Septin1 (Septin-1) in Rattus norvegicus [Q5EB96]

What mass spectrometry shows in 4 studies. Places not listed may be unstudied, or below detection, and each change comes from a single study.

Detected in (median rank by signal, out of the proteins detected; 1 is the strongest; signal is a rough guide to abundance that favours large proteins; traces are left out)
  thymus [no. 590 of 3800 (1 study)]
  spleen [no. 1200 of 2600 (1 study)]
  right atrium [no. 2300 of 5700 (1 study)]

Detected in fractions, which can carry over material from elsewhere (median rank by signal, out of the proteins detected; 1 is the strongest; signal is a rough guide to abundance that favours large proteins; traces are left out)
  cultured neuronal cells, culture medium [no. 200 of 2900 (1 study)]